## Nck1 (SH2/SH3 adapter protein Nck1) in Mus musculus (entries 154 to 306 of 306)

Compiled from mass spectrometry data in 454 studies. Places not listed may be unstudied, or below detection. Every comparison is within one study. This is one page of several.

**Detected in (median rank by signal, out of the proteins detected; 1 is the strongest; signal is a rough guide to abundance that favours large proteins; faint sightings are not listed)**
• pancreatic cancer organoids  #2700 of 5100 (1 study)
• T cells  #3100 of 6800 (2 studies)
• left ventricle  #2600 of 4900 (4 studies, 2400 to 2900)
• pelvis  #3000 of 6100 (1 study)
• marginal zone B cells  #2700 of 4900 (1 study)
• splenic marginal zone B cells  #2700 of 4900 (1 study)
• inhibitory forebrain neurons  #2400 of 3800 (1 study)
• LM3 cells  #2900 of 5800 (1 study)
• immortalized bone marrow-derived macrophages  #2600 of 4400 (3 studies, 2000 to 3100)
• RAW264.7 cells  #2900 of 5500 (2 studies, 2500 to 3200)
• hippocampus  #2900 of 5500 (21 studies, middle half 2300 to 3100)
• spinal cord macrophages  #3500 of 8400 (1 study)
• femur  #3100 of 6200 (1 study)
• NSC-34 cells  #3100 of 6300 (1 study)
• tendon  #2400 of 3600 (1 study)
• iKras PDAC cells  #2800 of 5100 (1 study)
• left atrium  #2800 of 5300 (2 studies, 2300 to 3400)
• cortex  #3200 of 6700 (1 study)
• ventral tegmental area  #2200 of 3200 (1 study)
• retina  #3100 of 6100 (5 studies, 2900 to 3400)
• bone marrow pro/pre-B cells  #2600 of 4200 (1 study)
• BMA3.1A7 cells  #3000 of 5500 (1 study)
• Neuro-2a cells  #3400 of 7200 (2 studies, 3400 to 3500)
• pancreatic cancer cells  #3400 of 7100 (1 study)
• right ventricle  #2800 of 4900 (3 studies, 2500 to 3000)
• CGR8 cells  #3200 of 6000 (1 study)
• neuroblastoma tumor  #3700 of 8200 (2 studies, 2500 to 4900)
• liver-recruited macrophages  #2800 of 4600 (1 study)
• hepatocytes  #3600 of 7700 (2 studies, 2900 to 4300)
• pancreatic epithelial cells  #3000 of 5400 (1 study)
• N9 microglia  #3300 of 6300 (1 study)
• heart left ventricle  #2900 of 5000 (3 studies, 2800 to 3100)
• colon epithelial cells  #3600 of 7300 (2 studies, 3400 to 3700)
• preMegE bone marrow progenitors  #2700 of 4200 (1 study)
• brain endothelial cells  #2900 of 4900 (4 studies, 1800 to 3400)
• kidney tubules  #3300 of 6100 (2 studies, 3100 to 3500)
• gastruloids  #3100 of 5000 (1 study)
• neocortex  #3100 of 5100 (1 study)
• hematopoietic progenitor cells  #3500 of 6600 (1 study)
• cortical neurons  #3800 of 7700 (2 studies, 3000 to 4600)
• T-cell blasts  #2800 of 4100 (1 study)
• preCFU-E bone marrow progenitors  #2900 of 4400 (1 study)
• small cell lung cancer cells  #3300 of 5700 (1 study)
• Ba/F3 cells  #3200 of 5300 (2 studies)
• lung tumor  #3000 of 4400 (1 study)
• Hepa 1-6 cells  #4000 of 7800 (1 study)
• paw skin  #3800 of 6900 (2 studies, 3500 to 4100)
• calvarial osteoblasts  #3200 of 4800 (1 study)
• MIN6 cells  #4200 of 8300 (1 study)
• pluripotent stem cells  #3900 of 7000 (1 study)
• AML cells  #3500 of 5600 (1 study)
• calvaria  #3100 of 4600 (1 study)
• IMG microglial cells  #4100 of 7700 (2 studies, 3800 to 4400)
• neural retina  #3700 of 6200 (2 studies, 3000 to 4400)
• J774A.1 cells  #3700 of 5900 (1 study)
• mIMCD3 cells  #3800 of 5500 (1 study)
• primary neurons  #6100 of 9200 (1 study)

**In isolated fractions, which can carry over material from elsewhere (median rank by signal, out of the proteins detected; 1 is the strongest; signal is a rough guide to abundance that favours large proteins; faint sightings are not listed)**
• dermal microvascular endothelial cells, extracellular vesicles  #860 of 3300 (1 study)
• T-cell blasts, T-cell immunological synaptosomes  #920 of 3300 (1 study)
• brain microvessels, microvascular fragments  #1600 of 9100 (1 study)
• bone marrow neutrophils, neutrophil extracellular traps  #1200 of 4600 (1 study)
• cerebral cortex, synaptoneurosomes  #1800 of 8600 (1 study)
• bone marrow, cytoplasm  #2200 of 7300 (1 study)

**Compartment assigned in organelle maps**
• cytoplasm  liver

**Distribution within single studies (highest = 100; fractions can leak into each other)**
• glomerular endothelial cells 100, mesangial cells 23, podocytes 19
• thymus 100, lung 49, spleen 25
• MII oocytes 100, late 1-cell embryo 97, late 2-cell embryo 95, 4-cell embryo 88, down to blastocyst 48
• sciatic nerve 100, dorsal spinal cord 75, dorsal root ganglion 43, paw skin 32
• fractions of neural stem cells: whole 100, cytosol 89, nucleus 32
• cerebellum 100, tectum 43, striatum 43, septum 41, down to hippocampus 36
• fractions of 4T1 cells: small extracellular vesicles 100, large extracellular vesicles 45, motile vesicles 44, blebbisomes 42, down to 2800 g pellet 15

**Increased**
• trametinib plus nintedanib (3 days) vs untreated, in secreted proteins in concentrated culture supernatant of mouse 9091 pancreatic cancer cells: 1.7× (n=3)
• trametinib plus nintedanib (7 days) vs untreated, in secreted proteins in concentrated culture supernatant of mouse 9091 pancreatic cancer cells: 1.7× (n=3)
• FOXO inhibitor vs none, both under mTOR inhibitor for 5 days, in single pre-implantation mouse embryos: 1.6× (n=4)
• FOXO inhibitor vs none, both with L-carnitine under mTOR inhibitor for 5 days, in single pre-implantation mouse embryos: 1.7× (n=5)
• day 4 neutrophils vs day 0 progenitors, control cells, in neutrophils differentiated from mouse Hoxb8 cells for 4 days vs mouse Hoxb8 cell-derived progenitors, before differentiation: 2.8× (n=3)
• ethanol vs untreated, in wild-type cells, in mouse kidney medullary (KM) cells: 2× (n=3)
• Neisseria OMVs (50 µg/mL, 24 h) vs PBS, in mouse macrophages in culture: 1.8× (n=3)
• anoxia vs normoxia, both in soft collagen matrix, in NIH 3T3 mouse fibroblasts embedded in 3D collagen type I matrices: 2.2× (n=3)
• anoxia vs normoxia, both in stiff collagen matrix, in NIH 3T3 mouse fibroblasts embedded in 3D collagen type I matrices: 2.2× (n=3)
• postnatal day 5 vs day 2, in oocytes isolated from mouse ovaries: 1.9× (n=6)

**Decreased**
• anti-IgM + anti-CD40 (40 h) vs naive, in B cells purified from lymph nodes of adult C57BL/6 mice: 1.6× (n=3)
• methyl beta-cyclodextrin (24 h) vs vehicle, in membrane fraction of bone marrow cells from INR leukemic mice cultured ex vivo: 1.6× (n=3)
• leukemia with heterozygous mutant IL7R vs control pro/pre-B cells, in sorted CD45-intermediate B220-intermediate IgM-negative pro- and pre-B cell precursors from bone marrow of mice: 1.6× (n=3)
• CD3/CD28 activation for 48 h vs non-stimulated, empty vector, in primary CD4+ T cells from mice transduced with an empty vector: 1.7× (n=4)
• CD3/CD28 stimulation for 48 h vs not stimulated, Foxk1 knockout, in CD8+ T cells from wild-type mice: 1.7× (n=4)
• wild-type C. rodentium-attached cells (6 dpi) vs uninfected, in EpCAM+ colonic epithelial cells sorted from distal colon of C57BL/6 mice: 2.2× (n=3)
• CRM12 C. rodentium-attached cells (6 dpi) vs uninfected, in EpCAM+ colonic epithelial cells sorted from distal colon of C57BL/6 mice: 2.6× (n=3)
• CYLD-deficient vs wild-type, day 3 of reprogramming, in mouse embryonic fibroblasts and early iPSC colonies during reprogramming with Yamanaka factors: 1.5× (n=3)
• CYLD-deficient vs wild-type, day 4 of reprogramming, in mouse embryonic fibroblasts and early iPSC colonies during reprogramming with Yamanaka factors: 2.2× (n=3)
• 72 h of epiblast-like cell induction vs untreated, in mouse embryonic stem cells (E14TG2a) differentiated towards epiblast-like cells: 1.6× (n=4)
• Pam3CSK4 priming then transfected lipid IVa vs untreated, in immortalized bone-marrow-derived macrophages from mice: 2.9× (n=3)
• wild-type Citrobacter rodentium infection vs uninfected, in intestinal epithelial cells isolated from the colon of mice: 1.6× (n=2)
• 4F mini-oocytes (day 21) vs in vivo fully grown oocytes, in oocyte-like cells (mini-oocytes) induced in culture from mouse embryonic stem cells vs fully grown oocytes collected from ovaries of mice: 2.4× (n=3)
• 8F mini-oocytes (day 21) vs in vivo fully grown oocytes, in oocyte-like cells (mini-oocytes) induced in culture from mouse embryonic stem cells vs fully grown oocytes collected from ovaries of mice: 1.8× (n=3)
• E15.5 vs E14, in neocortex lysate of CD-1 mice: 2× (n=3)
• cycloheximide vs control, in mouse NIH/3T3 fibroblasts: 2.1× (n=4)
• Mov10l1 conditional knockout vs littermate control, in testes of adult mice: 1.7× (n=5)

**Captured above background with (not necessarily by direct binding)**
• astrocyte TurboID pull-down vs tdTomato control pull-down, both PBS-injected, in streptavidin pull-downs of biotinylated proteins from cortex of adult mice with astrocyte-specific AAV expression: 4.9× (n=3)
• astrocyte TurboID pull-down vs tdTomato control pull-down, both LPS-injected, in streptavidin pull-downs of biotinylated proteins from cortex of adult mice with astrocyte-specific AAV expression: 5.3× (n=3)
• TH-Cre;Rosa26-TurboID biotinylated-protein pull-down vs wild-type without TurboID, in streptavidin pull-downs from brainstem of adult mice: quantified only in TurboID mice (n=3)
• Cbl-OST pull-down vs wild-type untagged control, 300 s stimulation, in Strep-Tactin pull-downs from short-term expanded primary mouse CD4+ T cells: quantified only in Cbl 300 s (n=3)
• PSD95 intrabody-TurboID vs control TurboID, wild-type mice, 1 month, in biotinylated proteins captured from hippocampal CA1 pyramidal neurons of mice: 2.7× (n=4)
• PSD95 intrabody-TurboID vs control TurboID, AppNL-G-F mice, 1 month, in biotinylated proteins captured from hippocampal CA1 pyramidal neurons of mice: 2.5× (n=4)
• PSD95 intrabody-TurboID vs control TurboID, wild-type mice, 6 months, in biotinylated proteins captured from hippocampal CA1 pyramidal neurons of mice: 3.4× (n=4)
• PSD95 intrabody-TurboID vs control TurboID, AppNL-G-F mice, 6 months, in biotinylated proteins captured from hippocampal CA1 pyramidal neurons of mice: 3.1× (n=4); this study has 4 more such comparisons
• BirA*-FAK proximity labelling vs BirA* control, in streptavidin pull-downs of biotinylated proteins from mouse im-PSC-C2 pancreatic fibroblasts: quantified only in FAK bait (n=3)
• BirA*-GIT1 proximity labelling vs BirA* alone, in streptavidin pull-downs of biotinylated proteins from mouse im-PSC-C2 pancreatic fibroblasts: 280× (n=3)
• BirA*-β-Pix proximity labelling vs BirA* control, in streptavidin pull-downs of biotinylated proteins from mouse im-PSC-C2 pancreatic fibroblasts: quantified only in β-Pix bait (n=3)
• PSD-targeted TurboID vs no TurboID, in streptavidin pull-downs from somatosensory cortex of Sim1-Cre mice (layer 5 PT neurons): quantified only in Sim1 PSD (n=2)

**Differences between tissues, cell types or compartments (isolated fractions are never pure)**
• MoVes vs small EVs, in extracellular vesicles from mouse 4T1 breast cancer cells: 1.8× lower (n=3)
• cerebellum vs frontal cortex, in Mus musculus: 2.4× higher (n=8)
• dorsal spinal cord vs dorsal root ganglia, in Mus musculus: 1.7× higher (n=6)
• kidney vs brain, in Mus musculus: 1.4× lower (n=2)
• kidney vs brain, in Mus musculus: 1.3× lower (n=2)
• lung vs kidney, in Mus musculus: quantified only in lung (n=3)
• lung vs liver, ZT7, in Mus musculus nuclear extract: 2.9× higher (n=3)
• mesangial cells vs endothelial cells, in Mus musculus: 4.2× lower (n=5)
• nucleus vs whole cell input, in mouse neural stem cells: 3.2× lower (n=4)
• nucleus vs cytosol, in mouse neural stem cells: 2.8× lower (n=4)
• podocytes vs endothelial cells, in Mus musculus: 5.2× lower (n=5)
• TIS vs parental cell lysate, in Mus musculus T-cell blasts: 15× higher (n=3)
• exosomes vs parental cell lysate, in Mus musculus T-cell blasts: 2.1× higher (n=3)
• TIS vs parental cell lysate, in Mus musculus T-cell blasts: 6.4× higher (n=3)
• exosomes vs parental cell lysate, in Mus musculus T-cell blasts: 2.8× higher (n=3)
• thymus vs spleen, in Mus musculus: 3.4× higher (n=3)

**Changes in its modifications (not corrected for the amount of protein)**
• S166 phosphorylation (Q99M51): 4OHT induction of cRAF-ErT2 (2 h) vs non-induced, both with DMSO, in Erk1-knockout, Erk2-null mouse embryonic stem cells expressing analogue-sensitive Erk2 Q103A and inducible cRAF-ErT2: 1.6× higher (n=3)
• S313 phosphorylation (Q99M51): 32 °C vs 37 °C, both in 350 mOsm/l medium, in quiescent primary lung fibroblasts from mice, grown to confluence in culture: 1.4× lower (n=2)
• S347 phosphorylation (Q99M51): long-acting glucagon analogue vs vehicle, chow diet, in liver of mice: 3.4× higher (n=4)
• S85 phosphorylation (Q99M51): BCNU and auranofin (2 h) vs untreated, both stimulated with insulin, in 3T3-L1 adipocytes differentiated in culture from fibroblasts: 1.6× higher (n=4)
• S85 phosphorylation (Q99M51): chronic insulin vs untreated, both insulin-stimulated, in mouse 3T3-L1 adipocytes differentiated in culture: 2.3× lower (n=4)
• S85 phosphorylation (Q99M51): TNF vs untreated, both unstimulated, in mouse 3T3-L1 adipocytes differentiated in culture: 1.8× higher (n=4)
• S85 phosphorylation (Q99M51): 4OHT induction of cRAF-ErT2 (2 h) vs non-induced, both with DMSO, in Erk1-knockout, Erk2-null mouse embryonic stem cells expressing analogue-sensitive Erk2 Q103A and inducible cRAF-ErT2: 1.5× higher (n=3)
• S85 phosphorylation (Q99M51): 1-NM-PP1 vs DMSO pretreatment, both with 4OHT induction, in Erk1-knockout, Erk2-null mouse embryonic stem cells expressing analogue-sensitive Erk2 Q103A and inducible cRAF-ErT2: 1.6× lower (n=3)
• S85 phosphorylation (Q99M51): enalapril and metoprolol vs saline, in sham-operated mice, in left ventricle tissue of adult mice: 2× lower (n=6)
• S85 phosphorylation (Q99M51): 450 mOsm/l medium vs 350 mOsm/l control, both at 37 °C, in quiescent primary lung fibroblasts from mice, grown to confluence in culture: 1.4× higher (n=2)
• S85 phosphorylation (Q99M51): compound 258 (2 h) vs vehicle (2 h), in muscle bundles of mice: 1.7× higher (n=5)
• S85 phosphorylation (Q99M51): compound 258 (30 min) vs vehicle (30 min), in muscle bundles of mice: 2.1× higher (n=5)
• S85 phosphorylation (Q99M51): day 3 vs day 1 after plating, wild-type Erk1, in mouse NIH3T3 cell clones stably expressing human Erk1: 1.9× higher (n=3)
• S85 phosphorylation (Q99M51): BVD-523 vs no inhibitor, Erk1 R84S, day 3, in mouse NIH3T3 cell clones stably expressing human Erk1: 2× lower (n=3)
• S91 phosphorylation (Q99M51): EPO vs untreated, wild-type JAK2, in mouse Ba/F3 pro-B cells expressing JAK2: quantified only in WT EPO (n=4)
• S91 phosphorylation (Q99M51): ruxolitinib and EPO vs EPO alone, wild-type JAK2, in mouse Ba/F3 pro-B cells expressing JAK2: quantified only in WT EPO (n=4)
• S96 phosphorylation (Q99M51): 4OHT induction of cRAF-ErT2 (2 h) vs non-induced, both with DMSO, in Erk1-knockout, Erk2-null mouse embryonic stem cells expressing analogue-sensitive Erk2 Q103A and inducible cRAF-ErT2: 1.8× higher (n=3)
• S96 phosphorylation (Q99M51): day 3 vs day 1 after plating, wild-type Erk1, in mouse NIH3T3 cell clones stably expressing human Erk1: 3.2× lower (n=3)
• T89 phosphorylation (Q99M51): 450 mOsm/l medium vs 350 mOsm/l control, both at 37 °C, in quiescent primary lung fibroblasts from mice, grown to confluence in culture: 1.4× higher (n=2)
• Y105 phosphorylation (Q99M51): TCR stimulation (15 s) vs unstimulated, in short-term expanded primary CD4+ T cells from mouse lymph nodes and spleen: 9.7× higher (n=3)
• Y105 phosphorylation (Q99M51): TCR stimulation (120 s) vs unstimulated, in short-term expanded primary CD4+ T cells from mouse lymph nodes and spleen: 3.5× higher (n=3)
• Y105 phosphorylation (Q99M51): TCR stimulation (600 s) vs unstimulated, in short-term expanded primary CD4+ T cells from mouse lymph nodes and spleen: 3.8× higher (n=3)
• Y105 phosphorylation (Q99M51): partial hepatectomy vs control, in liver of mice: 2× higher (n=7)
• Y105 phosphorylation (Q99M51): 32 °C vs 37 °C, both in 350 mOsm/l medium, in quiescent primary lung fibroblasts from mice, grown to confluence in culture: 2× lower (n=2)
• Y105 phosphorylation (Q99M51): day 3 vs day 1 after plating, wild-type Erk1, in mouse NIH3T3 cell clones stably expressing human Erk1: 1.8× higher (n=3)
• Y105 phosphorylation (Q99M51): Fgfr2 lacking exon 18 overexpression vs GFP, in mouse NMuMG mammary epithelial cells stably expressing the indicated construct: quantified only in GFP control (n=4)
• Y105 phosphotyrosine (Q99M51): Fgfr2 lacking exon 18 vs full-length Fgfr2, in mouse NMuMG mammary epithelial cells stably expressing the indicated construct: 3.3× lower (n=3)